Title: CTHT_0012160 (Putative GTP binding protein), Chaetomium thermophilum

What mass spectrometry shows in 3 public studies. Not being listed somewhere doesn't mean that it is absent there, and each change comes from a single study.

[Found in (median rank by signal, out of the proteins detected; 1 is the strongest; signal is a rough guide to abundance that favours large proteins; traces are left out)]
- mycelium; rank 670 of 3700 (1 study)
- cultured cells; rank 1900 of 5000 (1 study)

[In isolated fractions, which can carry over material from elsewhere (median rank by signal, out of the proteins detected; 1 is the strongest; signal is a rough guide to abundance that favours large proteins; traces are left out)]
- cultured cells, high-molecular-weight SEC fractions; rank 810 of 3000 (1 study)